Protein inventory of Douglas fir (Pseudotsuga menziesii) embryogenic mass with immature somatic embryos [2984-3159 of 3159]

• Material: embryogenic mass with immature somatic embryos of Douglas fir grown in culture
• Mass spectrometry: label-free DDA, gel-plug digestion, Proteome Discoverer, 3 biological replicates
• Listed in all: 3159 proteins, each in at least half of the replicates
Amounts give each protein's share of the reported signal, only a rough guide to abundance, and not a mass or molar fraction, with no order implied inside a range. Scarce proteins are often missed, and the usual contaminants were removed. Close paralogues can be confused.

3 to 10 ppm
• DNA polymerase epsilon subunit C (PSME_00000085-RA)
• thioredoxin-like protein AAED1, chloroplastic isoform X1 (PSME_00001370-RA)
• serine/threonine-protein kinase TNNI3K-like (PSME_00001836-RA)
• catalase isozyme 1-like (PSME_00001975-RA)
• Localized to the inner membrane of the chloroplast (PSME_00002244-RA)
• ubiquitin carboxyl-terminal hydrolase 12 isoform X2 (PSME_00002354-RA)
• expansin-like protein precursor (PSME_00002434-RA)
• hyoscyamine 6-dioxygenase-like (PSME_00002694-RA)
• protein SRG1 (PSME_00002845-RA)
• Beta-glucosidase 17 isoform 2 (PSME_00002985-RA)
• vicilin-like antimicrobial peptides 2-2 (PSME_00003060-RA)
• vicilin-like antimicrobial peptides 2-2 (PSME_00003062-RA)
• pheophytinase, chloroplastic (PSME_00003233-RA)
• senescence/dehydration-associated protein (PSME_00003381-RA)
• D-glycerate 3-kinase, chloroplastic (PSME_00003906-RA)
• histone-lysine N-methyltransferase SUVR2 (PSME_00004826-RA)
• Haloacid dehalogenase-like hydrolase superfamily protein isoform 1 (PSME_00004842-RA)
• Peroxidase 5 (PSME_00005113-RA)
• probably inactive leucine-rich repeat receptor-like protein kinase IMK2 (PSME_00005540-RA)
• Serine/threonine-protein kinase (PSME_00006290-RA)
• 18.1 kDa class I heat shock protein-like (PSME_00006331-RA)
• short-chain dehydrogenase reductase 2a-like (PSME_00006764-RA)
• ATP synthase delta chain, chloroplastic (PSME_00006772-RA)
• autophagy-related protein 3 isoform X1 (PSME_00007160-RA)
• probable adenylate kinase 1, chloroplastic (PSME_00007380-RA)
• probable pectinesterase/pectinesterase inhibitor 51 (PSME_00008322-RA)
• (RS)-norcoclaurine 6-O-methyltransferase (PSME_00008877-RA)
• histone H2B.3 (PSME_00009432-RA)
• caffeic acid 3-O-methyltransferase (PSME_00009782-RA)
• zeaxanthin epoxidase, chloroplastic-like (PSME_00009806-RA)
• Cyanate hydratase, putative (PSME_00009974-RA)
• kinesin-1 (PSME_00010161-RA)
• putative cell division cycle ATPase (PSME_00010463-RA)
• glutathione S-transferase F10-like (PSME_00010711-RA)
• beta-galactosidase 9 (PSME_00010900-RA)
• alpha-L-fucosidase 2 (PSME_00011146-RA)
• actin-like isoform X1 (PSME_00011258-RA)
• uncharacterized Rho GTPase-activating protein At5g61530 isoform X2 (PSME_00011313-RA)
• uninformative (PSME_00011543-RA)
• protein trichome birefringence-like 2 (PSME_00011723-RA)
• protein ENHANCED DOWNY MILDEW 2 (PSME_00012360-RA)
• DNA-directed RNA polymerase I subunit rpa49 (PSME_00012408-RA)
• LOW QUALITY PROTEIN: late embryogenesis abundant protein D-34 (PSME_00012432-RA)
• glutamate decarboxylase 1 (PSME_00012513-RA)
• Coatomer subunit beta-1 (PSME_00013320-RA)
• endoglucanase 3-like isoform X1 (PSME_00013360-RA)
• chalcone synthase 1 (PSME_00013760-RA)
• UDP-glycosyltransferase 86A2 (PSME_00014376-RA)
• ATPase 10, plasma membrane-type (PSME_00014395-RA)
• aspartic proteinase Asp1 (PSME_00014934-RA)
• UDP-glycosyltransferase 86A1 (PSME_00014984-RA)
• villin-3 (PSME_00015000-RA)
• nuclear valosin-containing protein-like isoform X1 (PSME_00015016-RA)
• GDSL esterase/lipase At5g45910 (PSME_00015268-RA)
• GDSL esterase/lipase At4g01130 isoform X1 (PSME_00015375-RA)
• thioredoxin-like protein (PSME_00015869-RA)
• LOW QUALITY PROTEIN: CO(2)-response secreted protease (PSME_00016649-RA)
• uncharacterized hydrolase YNR064C-like (PSME_00017258-RA)
• large proline-rich protein BAG6-like (PSME_00017472-RA)
• Histone H2A 12 (PSME_00017618-RA)
• probable linoleate 9S-lipoxygenase 5 isoform X1 (PSME_00017953-RA)
• aspartic proteinase nepenthesin-1-like (PSME_00019776-RA)
• zeaxanthin epoxidase, chloroplastic (PSME_00019943-RA)
• poly-A binding protein, putative (PSME_00019960-RA)
• fasciclin-like arabinogalactan protein 4 (PSME_00020574-RA)
• cell division cycle protein 48 homolog (PSME_00020693-RA)
• anthocyanidin reductase (PSME_00021229-RA)
• serine carboxypeptidase 1 (PSME_00021312-RA)
• Uncharacterized protein TCM_040556 (PSME_00021451-RA)
• omega-hydroxypalmitate O-feruloyl transferase (PSME_00022329-RA)
• probable glutathione S-transferase parC (PSME_00022590-RA)
• knob-associated histidine-rich protein-like (PSME_00023714-RA)
• peptidyl-prolyl cis-trans isomerase CYP26-2, chloroplastic (PSME_00023785-RA)
• uncharacterized acetyltransferase At3g50280-like (PSME_00025131-RA)
• protein notum homolog (PSME_00025197-RA)
• callose synthase 3 (PSME_00025480-RA)
• PSME_00026001-RA
• PSME_00026772-RA
• germin-like protein 5 (PSME_00026859-RA)
• subtilisin-like protease SDD1-like (PSME_00027373-RA)
• 2-alkenal reductase (NADP(+)-dependent)-like (PSME_00028017-RA)
• putative formamidase C869.04 isoform X3 (PSME_00028556-RA)
• probable linoleate 9S-lipoxygenase 5 isoform X1 (PSME_00029074-RA)
• formyltetrahydrofolate deformylase 1, mitochondrial isoform X1 (PSME_00029205-RA)
• isoamylase-type starch debranching enzyme (PSME_00029548-RA)
• allantoate deiminase (PSME_00030435-RA)
• probable acyl-CoA dehydrogenase IBR3 (PSME_00030982-RA)
• Phosphosulfolactate synthase (PSME_00031220-RA)
• Zinc finger and BTB domain-containing protein 11 isoform 2, partial (PSME_00031767-RA)
• bifunctional L-3-cyanoalanine synthase/cysteine synthase 2, mitochondrial isoform X1 (PSME_00031912-RA)
• rab proteins geranylgeranyltransferase component A 2 isoform X1 (PSME_00032160-RA)
• 50S ribosomal protein L13, chloroplastic (PSME_00032222-RA)
• titin-like isoform X1 (PSME_00032633-RA)
• glutathione S-transferase U17 (PSME_00032764-RA)
• acyl-coenzyme A oxidase 4, peroxisomal (PSME_00033196-RA)
• 22.0 kDa class IV heat shock protein-like (PSME_00034048-RA)
• peroxidase 4-like (PSME_00034191-RA)
• glucan endo-1,3-beta-glucosidase 11-like isoform X1 (PSME_00034311-RA)
• protein-tyrosine-phosphatase IBR5 (PSME_00034625-RA)
• protein SRG1-like (PSME_00034776-RA)
• mannose-6-phosphate isomerase 1-like (PSME_00035247-RA)
• 7-deoxyloganetin glucosyltransferase (PSME_00035266-RA)
• ubiquitin-like modifier-activating enzyme 5 isoform X1 (PSME_00035440-RA)
• aldehyde dehydrogenase family 2 member C4 isoform X2 (PSME_00035677-RA)
• cysteine-rich repeat secretory protein 15-like isoform X1 (PSME_00035682-RA)
• Fe superoxide dismutase 2 isoform 2, partial (PSME_00035744-RA)
• probable nucleoredoxin 1 (PSME_00035774-RA)
• probable carboxylesterase 2 (PSME_00035833-RA)
• linoleate 13S-lipoxygenase 3-1, chloroplastic-like (PSME_00035873-RA)
• aspartic proteinase nepenthesin-2-like (PSME_00036238-RA)
• dnaJ homolog subfamily B member 13-like (PSME_00036347-RA)
• PSME_00036456-RA
• protein EXORDIUM-like 2 (PSME_00036911-RA)
• not_annotated (PSME_00036991-RA)
• small glutamine-rich tetratricopeptide repeat-containing protein-like (PSME_00037608-RA)
• adipocyte plasma membrane-associated protein-like (PSME_00037866-RA)
• heat shock 22 kDa protein, mitochondrial isoform X1 (PSME_00037977-RA)
• PLASMODESMATA CALLOSE-BINDING PROTEIN 4 (PSME_00038382-RA)
• phosphoglycerate kinase (PSME_00038561-RA)
• uncharacterized acetyltransferase At3g50280-like (PSME_00038764-RA)
• calcium-dependent protein kinase 3 (PSME_00039185-RA)
• glutathione S-transferase F10-like (PSME_00039273-RA)
• lipase-like PAD4 (PSME_00039391-RA)
• long-chain-alcohol oxidase FAO4A-like (PSME_00040095-RA)
• zeaxanthin epoxidase, chloroplastic isoform X3 (PSME_00041528-RA)
• probable histone H2B.3 (PSME_00041882-RA)
• beta-D-xylosidase 4 (PSME_00042060-RA)
• short-chain dehydrogenase reductase 2a-like (PSME_00042093-RA)
• persulfide dioxygenase ETHE1 homolog, mitochondrial isoform X3 (PSME_00044729-RA)
• thioredoxin X, chloroplastic (PSME_00044806-RA)
• MLP-like protein 423 (PSME_00044951-RA)
• glycogen phosphorylase 1 (PSME_00045246-RA)
• chaperonin CPN60-2, mitochondrial-like (PSME_00045614-RA)
• geranylgeranyl diphosphate reductase, chloroplastic (PSME_00046546-RA)
• ubiquitin-conjugating enzyme E2 variant 1C isoform X2 (PSME_00047690-RA)
• magnesium-protoporphyrin IX monomethyl ester (PSME_00048429-RA)
• 12-oxophytodienoate reductase 7 (PSME_00048660-RA)
• cysteine-rich repeat secretory protein 15 (PSME_00048674-RA)
• peroxidase 40 (PSME_00048787-RA)
• UDP-glycosyltransferase 92A1 (PSME_00049802-RA)
• bilirubin oxidase-like (PSME_00050001-RA)
• protein NUCLEAR FUSION DEFECTIVE 4-like isoform X1 (PSME_00051441-RA)
• flavonol synthase/flavanone 3-hydroxylase-like (PSME_00052133-RA)
• glutathione S-transferase U17-like (PSME_00052158-RA)
• Nitroreductase family protein isoform 1 (PSME_00053391-RA)
• ABA-inducible protein PHV A1-like (PSME_00053853-RA)
• feruloyl CoA ortho-hydroxylase 2-like (PSME_00054209-RA)
• DNA-directed RNA polymerases IV and V subunit 2-like (PSME_00054408-RA)
• Heterodimeric geranylgeranyl pyrophosphate synthase small subunit (PSME_00054504-RA)
• early nodulin-like protein 1 (PSME_00054597-RA)
• BAHD acyltransferase DCR (PSME_00054997-RA)
• putative DNA-binding protein ESCAROLA (PSME_00056259-RA)
• aspartic proteinase nepenthesin-2-like (PSME_00056534-RA)
• scopoletin glucosyltransferase-like (PSME_00056724-RA)

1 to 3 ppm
• 2-oxoisovalerate dehydrogenase subunit beta 1, mitochondrial isoform X1 (PSME_00000912-RA)
• Raffinose synthase family protein isoform 3 (PSME_00001319-RA)
• allene oxide synthase, chloroplastic-like (PSME_00008870-RA)
• aspartate aminotransferase, chloroplastic (PSME_00009871-RA)
• BAG family molecular chaperone regulator 1 (PSME_00013572-RA)
• probable mannitol dehydrogenase isoform X2 (PSME_00015334-RA)
• 3-deoxy-manno-octulosonate cytidylyltransferase, mitochondrial-like (PSME_00017292-RA)
• (DL)-glycerol-3-phosphatase 2 isoform X1 (PSME_00018556-RA)
• lipoxygenase isoform X1 (PSME_00018807-RA)
• expansin-B16-like (PSME_00019788-RA)
• beta-glucosidase 12-like isoform X2 (PSME_00030070-RA)
• indole-3-acetate O-methyltransferase 1-like (PSME_00031488-RA)
• peroxidase 12-like (PSME_00033200-RA)
• Uncharacterized protein isoform 2 (PSME_00033303-RA)
• UPF0603 protein At1g54780, chloroplastic (PSME_00038945-RA)
• ribulose-1,5 bisphosphate carboxylase/oxygenase large subunit N-methyltransferase, chloroplastic (PSME_00039623-RA)
• 1-aminocyclopropane-1-carboxylate oxidase (PSME_00040254-RA)
• gibberellin 20-oxidase, putative (PSME_00050594-RA)
• alpha,alpha-trehalose-phosphate synthase (PSME_00053340-RA)
• arogenate dehydratase 3, chloroplastic (PSME_00054975-RA)

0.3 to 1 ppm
• Zinc finger protein, putative (PSME_00028795-RA)
• Non-specific phospholipase C2 (PSME_00051424-RA)